Title: Protein content of the crude synaptosomal fraction from embryonic day 18.5 mouse frontal brain (rows 1–240 of 3131)

Frontal brain tissue from wild-type mouse embryos at embryonic day 18.5 was homogenized. A crude synaptosomal pellet was prepared by differential centrifugation with a commercial synaptic protein extraction reagent, then analysed by label-free mass spectrometry. Late gestation is a period of rapid neuronal maturation and the onset of synapse formation.

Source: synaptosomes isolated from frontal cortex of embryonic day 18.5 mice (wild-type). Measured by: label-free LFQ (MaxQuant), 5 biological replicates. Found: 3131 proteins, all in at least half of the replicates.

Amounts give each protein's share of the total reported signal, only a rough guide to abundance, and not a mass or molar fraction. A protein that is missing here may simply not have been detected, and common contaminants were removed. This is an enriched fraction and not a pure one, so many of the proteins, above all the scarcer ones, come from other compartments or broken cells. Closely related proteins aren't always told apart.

rank,gene,name,abundance (ppm),seen_in,usual_location
1,Acta1/Actc1/Acta2/…,"Actin, alpha skeletal muscle",21000,5/5,cytoplasm and cytoskeleton
2,Tubb5,Tubulin beta-5 chain,17000,5/5,cytoplasm and cytoskeleton
3,Tubb2b,Tubulin beta-2B chain,16000,5/5,cytoplasm and cytoskeleton
4,Eef1a1,Elongation factor 1-alpha 1,11000,5/5,cytoplasm and nucleus
5,Gapdh,Glyceraldehyde-3-phosphate dehydrogenase,9100,5/5,cytoplasm and cytosol
6,Actg1,"Actin, cytoplasmic 2",8900,5/5,cytoplasm and cytoskeleton
7,Atp5f1b,"ATP synthase F(1) complex catalytic subunit beta, mitochondrial",8500,5/5,mitochondrion
8,Dpysl2,Dihydropyrimidinase-related protein 2,7200,5/5,cytoplasm and cytosol
9,Rps27a,Ubiquitin-ribosomal protein eS31 fusion protein,6900,5/5,cytoplasm and nucleus
10,Cfl1,Cofilin-1,6600,5/5,nucleus and cytoplasm
11,Atp5f1a,"ATP synthase F(1) complex subunit alpha, mitochondrial",6600,5/5,mitochondrion and cell membrane
12,Tubb3,Tubulin beta-3 chain,6500,5/5,cytoplasm and cytoskeleton
13,Ywhaz,14-3-3 protein zeta/delta,6300,5/5,cytoplasm and melanosome
14,Basp1,Brain acid soluble protein 1,6200,5/5,cell membrane and cell projection
15,H4c1,Histone H4,5900,5/5,nucleus and chromosome
16,Vdac1,Non-selective voltage-gated ion channel VDAC1,5700,5/5,mitochondrion and cell membrane
17,Map1b,Microtubule-associated protein 1B,5600,5/5,cytoplasm and cytoskeleton
18,Tubb2a,Tubulin beta-2A chain,5600,5/5,cytoplasm and cytoskeleton
19,Hspa8,Heat shock cognate 71 kDa protein,5400,5/5,cytoplasm and melanosome
20,Ppia,Peptidyl-prolyl cis-trans isomerase A,5400,5/5,cytoplasm and secreted
21,Mdh2,"Malate dehydrogenase, mitochondrial",5400,5/5,mitochondrion
22,Dpysl3,Dihydropyrimidinase-related protein 3,5100,5/5,cytoplasm and cell projection
23,Fabp7,"Fatty acid-binding protein, brain",5000,5/5,cytoplasm
24,Rps25,Small ribosomal subunit protein eS25,4200,5/5,cytoplasm
25,Rpl31,Large ribosomal subunit protein eL31,4000,5/5,cytoplasm
26,Slc25a3,Solute carrier family 25 member 3,3900,5/5,mitochondrion
27,Prdx2,Peroxiredoxin-2,3600,5/5,cytoplasm
28,Slc25a4,ADP/ATP translocase 1,3600,5/5,mitochondrion and membrane
29,Ywhag,14-3-3 protein gamma,3400,5/5,cytoplasm and cytosol
30,Stmn1,Stathmin,3400,5/5,cytoplasm and cytoskeleton
31,Rplp0,Large ribosomal subunit protein uL10,3300,5/5,nucleus and cytoplasm
32,Rpl7a,Large ribosomal subunit protein eL8,3300,5/5,cytoplasm
33,Gnb1,Guanine nucleotide-binding protein G(I)/G(S)/G(T) subunit beta-1,3200,5/5,
34,Uchl1,Ubiquitin carboxyl-terminal hydrolase isozyme L1,3200,5/5,cytoplasm and endoplasmic reticulum
35,Dpysl5,Dihydropyrimidinase-related protein 5,3100,5/5,cytoplasm
36,Rpl8,Large ribosomal subunit protein uL2,3100,5/5,cytoplasm
37,Ybx1,Y-box-binding protein 1,3100,5/5,cytoplasm and nucleus
38,Rpsa,Small ribosomal subunit protein uS2,3100,5/5,cell membrane and cytoplasm
39,Rpl22,Large ribosomal subunit protein eL22,3000,5/5,cytoplasm
40,Rps8,Small ribosomal subunit protein eS8,3000,5/5,cytoplasm and membrane
41,Aldoa,Fructose-bisphosphate aldolase A,2900,5/5,cytoplasm and myofibril
42,Pebp1,Phosphatidylethanolamine-binding protein 1,2900,5/5,cytoplasm
43,Mtco2,Cytochrome c oxidase subunit 2,2800,5/5,mitochondrion
44,Cs,"Citrate synthase, mitochondrial",2700,5/5,mitochondrion
45,Ckb,Creatine kinase B-type,2700,5/5,cytoplasm and cytosol
46,Rpl11,Large ribosomal subunit protein uL5,2700,5/5,nucleus and nucleolus
47,Hspd1,"60 kDa heat shock protein, mitochondrial",2700,5/5,mitochondrion
48,Acat1,"Acetyl-CoA acetyltransferase, mitochondrial",2700,5/5,mitochondrion
49,Rpl18,Large ribosomal subunit protein eL18,2700,5/5,cytoplasm and cytosol
50,Hspe1,"10 kDa heat shock protein, mitochondrial",2600,5/5,mitochondrion
51,Uqcrc2,"Cytochrome b-c1 complex subunit 2, mitochondrial",2600,5/5,mitochondrion
52,Pkm,Pyruvate kinase PKM,2600,5/5,cytoplasm and nucleus
53,Slc25a5,ADP/ATP translocase 2,2600,5/5,mitochondrion and membrane
54,Rpl13a,Large ribosomal subunit protein uL13,2600,5/5,cytoplasm
55,Rps18,Small ribosomal subunit protein uS13,2600,5/5,cytoplasm
56,Rpl23a,Large ribosomal subunit protein uL23,2500,5/5,cytoplasm and nucleus
57,Septin11,Septin-11,2500,5/5,cytoplasm and cytoskeleton
58,Alb,Albumin,2400,5/5,secreted
59,Eef2,Elongation factor 2,2400,5/5,cytoplasm and nucleus
60,Vdac3,Non-selective voltage-gated ion channel VDAC3,2400,5/5,mitochondrion and membrane
61,Atp1b1,Sodium/potassium-transporting ATPase subunit beta-1,2400,5/5,cell membrane and apical cell membrane
62,Aco2,"Aconitate hydratase, mitochondrial",2300,5/5,mitochondrion
63,Rps3,Small ribosomal subunit protein uS3,2300,5/5,cytoplasm and nucleus
64,Rpl23,Large ribosomal subunit protein uL14,2200,5/5,cytoplasm
65,Tuba1a/Tuba3a,Tubulin alpha-1A chain,2200,5/5,cytoplasm and cytoskeleton
66,Ywhae,14-3-3 protein epsilon,2200,5/5,nucleus and cytoplasm
67,Hsp90ab1,Heat shock protein HSP 90-beta,2200,5/5,cytoplasm and melanosome
68,Rpl12,Large ribosomal subunit protein uL11,2200,5/5,cytoplasm
69,Vim,Vimentin,2200,5/5,cytoplasm and cytoskeleton
70,Rps23,Small ribosomal subunit protein uS12,2100,5/5,cytoplasm and cytosol
71,Rps14,Small ribosomal subunit protein uS11,2100,5/5,cytoplasm and nucleus
72,Rpl7,Large ribosomal subunit protein uL30,2100,5/5,cytoplasm
73,Pa2g4,Proliferation-associated protein 2G4,2100,5/5,cytoplasm and nucleus
74,Rpl14,Large ribosomal subunit protein eL14,2100,5/5,cytoplasm
75,Ppp2r1a,Serine/threonine-protein phosphatase 2A 65 kDa regulatory subunit A alpha isoform,2100,5/5,cytoplasm and nucleus
76,Eno1,Alpha-enolase,2000,5/5,cytoplasm and cell membrane
77,Rpl21,Large ribosomal subunit protein eL21,2000,5/5,cytoplasm and cytosol
78,Rps3a,Small ribosomal subunit protein eS1,2000,5/5,cytoplasm and nucleus
79,Rpl30,Large ribosomal subunit protein eL30,2000,5/5,cytoplasm
80,Phb2,Prohibitin-2,2000,5/5,mitochondrion and cytoplasm
81,Rpl4,Large ribosomal subunit protein uL4,2000,5/5,cytoplasm
82,Cox6b1,Cytochrome c oxidase subunit 6B1,2000,5/5,mitochondrion
83,Rtn4,Reticulon-4,2000,5/5,endoplasmic reticulum and cell membrane
84,Rps6,Small ribosomal subunit protein eS6,2000,5/5,cytoplasm and nucleus
85,Gap43,Neuromodulin,2000,5/5,cell membrane and cell projection
86,Hnrnpa1,Heterogeneous nuclear ribonucleoprotein A1,2000,5/5,nucleus and cytoplasm
87,Rps12,Small ribosomal subunit protein eS12,1900,5/5,nucleus and nucleolus
88,Pdia3,Protein disulfide-isomerase A3,1900,5/5,endoplasmic reticulum and melanosome
89,Hmgb1,High mobility group protein B1,1900,5/5,nucleus and cytoplasm
90,Eef1g,Elongation factor 1-gamma,1900,5/5,
91,Rpl6,Large ribosomal subunit protein eL6,1900,5/5,cytoplasm and cytosol
92,Rpl13,Large ribosomal subunit protein eL13,1900,5/5,cytoplasm
93,Gnb2,Guanine nucleotide-binding protein G(I)/G(S)/G(T) subunit beta-2,1900,5/5,cytoplasm and perinuclear region
94,Cct2,T-complex protein 1 subunit beta,1900,5/5,cytoplasm
95,Hspa5,Endoplasmic reticulum chaperone BiP,1900,5/5,endoplasmic reticulum and melanosome
96,Rps7,Small ribosomal subunit protein eS7,1900,5/5,cytoplasm and cytoskeleton
97,Cct3,T-complex protein 1 subunit gamma,1800,5/5,cytoplasm
98,Rack1,Small ribosomal subunit protein RACK1,1800,5/5,cell membrane and cytoplasm
99,Hnrnpab,Heterogeneous nuclear ribonucleoprotein A/B,1800,5/5,nucleus and cytoplasm
100,Rps26,Small ribosomal subunit protein eS26,1800,5/5,cytoplasm and cytosol
101,H1-3,Histone H1.3,1800,5/5,nucleus and chromosome
102,Rps16,Small ribosomal subunit protein uS9,1800,5/5,cytoplasm and nucleus
103,Rpl27a,Large ribosomal subunit protein uL15,1800,5/5,cytoplasm
104,Prdx1,Peroxiredoxin-1,1800,5/5,cytoplasm
105,Got2,"Aspartate aminotransferase, mitochondrial",1800,5/5,mitochondrion and cell membrane
106,Uba1,Ubiquitin-like modifier-activating enzyme 1,1700,5/5,cytoplasm and mitochondrion
107,Rps4x,Small ribosomal subunit protein eS4,1700,5/5,cytoplasm and nucleus
108,Cct8,T-complex protein 1 subunit theta,1700,5/5,cytoplasm and cytoskeleton
109,Atp5po,"ATP synthase peripheral stalk subunit OSCP, mitochondrial",1700,5/5,mitochondrion
110,Hsp90aa1,Heat shock protein HSP 90-alpha,1700,5/5,nucleus and cytoplasm
111,Rps13,Small ribosomal subunit protein uS15,1700,5/5,cytoplasm and nucleus
112,Pgk1,Phosphoglycerate kinase 1,1700,5/5,cytoplasm and cytosol
113,Rpl10a,Ribosomal protein,1700,5/5,
114,Rps11,Small ribosomal subunit protein uS17,1700,5/5,cytoplasm and nucleus
115,Rps20,Small ribosomal subunit protein uS10,1700,5/5,cytoplasm
116,Rpl18a,Large ribosomal subunit protein eL20,1700,5/5,cytoplasm
117,Hnrnpu,Heterogeneous nuclear ribonucleoprotein U,1700,5/5,nucleus and chromosome
118,Npm1,Nucleophosmin,1700,5/5,nucleus and nucleolus
119,Sumo2/Sumo3,Small ubiquitin-related modifier 2,1600,5/5,nucleus and pml body
120,Cox6c,Cytochrome c oxidase subunit 6C,1600,5/5,mitochondrion
121,Vcp,Transitional endoplasmic reticulum ATPase,1600,5/5,cytoplasm and cytosol
122,Cct7,T-complex protein 1 subunit eta,1600,5/5,cytoplasm
123,Fscn1,Fascin,1600,5/5,cytoplasm and cytosol
124,Rps19,Small ribosomal subunit protein eS19,1600,5/5,cytoplasm and nucleus
125,Rps17,Small ribosomal subunit protein eS17,1500,5/5,cytoplasm and nucleus
126,Atp5mf,"ATP synthase F(0) complex subunit f, mitochondrial",1500,5/5,mitochondrion
127,Stxbp1,Syntaxin-binding protein 1,1500,5/5,cytoplasm and cytosol
128,Rpl5,Large ribosomal subunit protein uL18,1500,5/5,cytoplasm and nucleus
129,H1-4,Histone H1.4,1500,5/5,nucleus and chromosome
130,Asns,Asparagine synthetase [glutamine-hydrolyzing],1500,5/5,
131,Tpi1,Triosephosphate isomerase,1500,5/5,cytoplasm
132,Rpl17,Large ribosomal subunit protein uL22,1500,5/5,cytoplasm
133,Pgam1,Phosphoglycerate mutase 1,1500,5/5,
134,Rps2,Small ribosomal subunit protein uS5,1500,5/5,cytoplasm and nucleus
135,Cct4,T-complex protein 1 subunit delta,1500,5/5,cytoplasm and melanosome
136,Canx,Calnexin,1500,5/5,endoplasmic reticulum and mitochondrion
137,Uqcrc1,"Cytochrome b-c1 complex subunit 1, mitochondrial",1500,5/5,mitochondrion
138,Hsp90b1,Endoplasmin,1500,5/5,endoplasmic reticulum and sarcoplasmic reticulum lumen
139,Calr,Calreticulin,1500,5/5,endoplasmic reticulum and cytoplasm
140,Cct5,T-complex protein 1 subunit epsilon,1500,5/5,cytoplasm and cytoskeleton
141,Hspa9,"Stress-70 protein, mitochondrial",1500,5/5,mitochondrion and nucleus
142,Atp5pd,"ATP synthase peripheral stalk subunit d, mitochondrial",1500,5/5,mitochondrion
143,Tcp1,T-complex protein 1 subunit alpha,1400,5/5,cytoplasm and cytosol
144,Cxadr,Coxsackievirus and adenovirus receptor homolog,1400,5/5,cell membrane and basolateral cell membrane
145,Usp7,Ubiquitin carboxyl-terminal hydrolase 7,1400,5/5,nucleus and cytoplasm
146,Ndufa4,Cytochrome c oxidase subunit NDUFA4,1400,5/5,mitochondrion
147,Ywhaq,14-3-3 protein theta,1400,5/5,cytoplasm
148,Pdia6,Protein disulfide-isomerase A6,1400,5/5,endoplasmic reticulum and cell membrane
149,Pabpc1,Polyadenylate-binding protein 1,1400,5/5,cytoplasm and stress granule
150,Cltc,Clathrin heavy chain 1,1400,5/5,cytoplasmic vesicle membrane and membrane
151,Caprin1,Caprin-1,1400,5/5,cytoplasm and cytoplasmic ribonucleoprotein granule
152,Hnrnpd,Heterogeneous nuclear ribonucleoprotein D0,1400,5/5,nucleus and cytoplasm
153,Cse1l,Exportin-2,1400,5/5,cytoplasm and nucleus
154,Atp5pb,"ATP synthase peripheral stalk subunit b, mitochondrial",1400,5/5,mitochondrion
155,Cox4i1,"Cytochrome c oxidase subunit 4 isoform 1, mitochondrial",1400,5/5,mitochondrion
156,Gnaq,Guanine nucleotide-binding protein G(q) subunit alpha,1400,5/5,cell membrane and Golgi
157,Rpl36,Large ribosomal subunit protein eL36,1400,5/5,cytoplasm and cytosol
158,Rpl3,Large ribosomal subunit protein uL3,1300,5/5,nucleus and nucleolus
159,Rpl27,Large ribosomal subunit protein eL27,1300,5/5,cytoplasm and cytosol
160,Cct6a,T-complex protein 1 subunit zeta,1300,5/5,cytoplasm
161,Hnrnpm,Heterogeneous nuclear ribonucleoprotein M,1300,5/5,nucleus
162,Arhgdia,Rho GDP-dissociation inhibitor 1,1300,5/5,cytoplasm
163,Rpl19,Large ribosomal subunit protein eL19,1300,5/5,cytoplasm
164,Ywhab,14-3-3 protein beta/alpha,1300,5/5,cytoplasm and melanosome
165,Tubb4a,Tubulin beta-4A chain,1300,5/5,cytoplasm and cytoskeleton
166,Fabp5,Fatty acid-binding protein 5,1300,5/5,cytoplasm and nucleus
167,Rab2a,Ras-related protein Rab-2A,1300,5/5,endoplasmic reticulum and melanosome
168,Eif4a1,Eukaryotic initiation factor 4A-I,1300,5/5,cytoplasm and perinuclear region
169,Pcbp1,Poly(rC)-binding protein 1,1300,5/5,nucleus and cytoplasm
170,Atp5f1c,"ATP synthase F(1) complex subunit gamma, mitochondrial",1200,5/5,mitochondrion
171,Slc1a3,Excitatory amino acid transporter 1,1200,5/5,cell membrane
172,Rpl24,Large ribosomal subunit protein eL24,1200,5/5,cytoplasm
173,Eef1b,Elongation factor 1-beta,1200,5/5,
174,H2bc4/H2bc9/H2bc7/…,Histone H2B type 1-C/E/G,1200,5/5,nucleus and chromosome
175,Septin7,Septin-7,1200,5/5,cytoplasm and chromosome
176,Hnrnpa2b1,Heterogeneous nuclear ribonucleoproteins A2/B1,1200,5/5,nucleus and nucleoplasm
177,Afp,Alpha-fetoprotein,1200,5/5,secreted
178,Atp1a3,Sodium/potassium-transporting ATPase subunit alpha-3,1200,5/5,cell membrane
179,Atp5mg,"ATP synthase F(0) complex subunit g, mitochondrial",1200,5/5,mitochondrion
180,Mmut,"Methylmalonyl-CoA mutase, mitochondrial",1200,5/5,mitochondrion and cytoplasm
181,Mdh1,"Malate dehydrogenase, cytoplasmic",1200,5/5,cytoplasm and cytosol
182,Ywhah,14-3-3 protein eta,1200,5/5,cytoplasm
183,Stx12,Syntaxin-12,1200,5/5,endosome membrane and Golgi
184,Rac1,Ras-related C3 botulinum toxin substrate 1,1200,5/5,cell membrane and melanosome
185,Pfn2,Profilin-2,1200,5/5,cytoplasm and cytoskeleton
186,Gpm6a,Neuronal membrane glycoprotein M6-a,1200,5/5,cell membrane and cell projection
187,Naca,"Nascent polypeptide-associated complex subunit alpha, muscle-specific form",1200,5/5,cytoplasm and nucleus
188,Rplp2,Large ribosomal subunit protein P2,1200,5/5,
189,Serbp1,SERPINE1 mRNA-binding protein 1,1100,5/5,cytoplasm and nucleus
190,Shroom2,Protein Shroom2,1100,5/5,apical cell membrane and cell junction
191,Sdha,"Succinate dehydrogenase [ubiquinone] flavoprotein subunit, mitochondrial",1100,5/5,mitochondrion
192,H1-1,Histone H1.1,1100,5/5,nucleus and chromosome
193,Sfpq,"Splicing factor, proline- and glutamine-rich",1100,5/5,nucleus and cytoplasm
194,Tpt1,Translationally-controlled tumor protein,1100,5/5,cytoplasm
195,Fau,Ubiquitin-like FUBI-ribosomal protein eS30 fusion protein,1100,5/5,nucleus and cytoplasm
196,Idh3a,"Isocitrate dehydrogenase [NAD] subunit alpha, mitochondrial",1100,5/5,mitochondrion
197,H1-2,Histone H1.2,1100,5/5,nucleus and chromosome
198,Rab14,Ras-related protein Rab-14,1100,5/5,recycling endosome and early endosome membrane
199,Gnai2,Guanine nucleotide-binding protein G(i) subunit alpha-2,1100,5/5,cytoplasm and cytoskeleton
200,H1-5,Histone H1.5,1100,5/5,nucleus and chromosome
201,Rps21,Small ribosomal subunit protein eS21,1100,5/5,cytoplasm and cytosol
202,Abi1,Abl interactor 1,1100,5/5,cytoplasm and nucleus
203,Dstn,Destrin,1100,5/5,
204,Hnrnpa0,Heterogeneous nuclear ribonucleoprotein A0,1100,5/5,nucleus
205,Atp5me,"ATP synthase F(0) complex subunit e, mitochondrial",1100,5/5,mitochondrion
206,Ly6h,Lymphocyte antigen 6H,1100,5/5,cell membrane
207,Rps9,Small ribosomal subunit protein uS4,1100,5/5,cytoplasm and nucleus
208,Ctnnb1,Catenin beta-1,1100,5/5,cytoplasm and nucleus
209,Marcks,Myristoylated alanine-rich C-kinase substrate,1100,5/5,cell membrane and cytoplasm
210,Bdh1,"D-beta-hydroxybutyrate dehydrogenase, mitochondrial",1100,5/5,mitochondrion
211,Atp6v1b2,"V-type proton ATPase subunit B, brain isoform",1100,5/5,apical cell membrane and melanosome
212,Phb1,Prohibitin 1,1100,5/5,mitochondrion and nucleus
213,Fasn,Fatty acid synthase,1000,5/5,cytoplasm and melanosome
214,Set,Protein SET,1000,5/5,cytoplasm and cytosol
215,Mapre1,Microtubule-associated protein RP/EB family member 1,1000,5/5,cytoplasm and cytoskeleton
216,Rps15a,Small ribosomal subunit protein uS8,1000,5/5,cytoplasm and nucleus
217,Prdx4,Peroxiredoxin-4,1000,5/5,cytoplasm and endoplasmic reticulum
218,Txn,Thioredoxin,1000,5/5,nucleus and cytoplasm
219,Srsf3,Serine/arginine-rich splicing factor 3,1000,5/5,nucleus and cytoplasm
220,Ran,GTP-binding nuclear protein Ran,990,5/5,nucleus and cytoplasm
221,Ldha,L-lactate dehydrogenase A chain,990,5/5,cytoplasm
222,Rab11b/Rab11a,Ras-related protein Rab-11B,980,5/5,recycling endosome membrane and cytoplasmic vesicle
223,Oxct1,"Succinyl-CoA:3-ketoacid coenzyme A transferase 1, mitochondrial",980,5/5,mitochondrion
224,Pfn1,Profilin-1,980,5/5,cytoplasm and cytoskeleton
225,Gdi1,Rab GDP dissociation inhibitor alpha,970,5/5,cytoplasm and Golgi
226,Rpl15,Large ribosomal subunit protein eL15,970,5/5,cytoplasm
227,Rps10,Small ribosomal subunit protein eS10,970,5/5,cytoplasm and nucleus
228,Sod1,Superoxide dismutase [Cu-Zn],970,5/5,cytoplasm and nucleus
229,Rab7a,Ras-related protein Rab-7a,960,5/5,cytoplasmic vesicle and phagosome membrane
230,Cdh2,Cadherin-2,960,5/5,cell membrane and sarcolemma
231,Tkt,Transketolase,960,5/5,
232,Rps5,Small ribosomal subunit protein uS7,950,5/5,cytoplasm and nucleus
233,Fis1,Mitochondrial fission 1 protein,930,5/5,mitochondrion and peroxisome
234,Ptma,Prothymosin alpha,920,4/5,nucleus
235,Immt,MICOS complex subunit Mic60,910,5/5,mitochondrion
236,Rpl38,Large ribosomal subunit protein eL38,910,5/5,cytoplasm
237,Syncrip,Heterogeneous nuclear ribonucleoprotein Q,910,5/5,nucleus and nucleoplasm
238,Stip1,Stress-induced-phosphoprotein 1,910,5/5,cytoplasm and nucleus
239,Tufm,"Elongation factor Tu, mitochondrial",890,5/5,mitochondrion
240,Prdx5,"Peroxiredoxin-5, mitochondrial",890,5/5,mitochondrion and cytoplasm

Proteins of growing axons and immature neurons rank high, including the collapsin response mediator proteins Dpysl2, Dpysl3 and Dpysl5, Basp1, stathmin and neuronal beta-III tubulin. Brain fatty acid-binding protein (Fabp7), a marker of radial glia, is also prominent.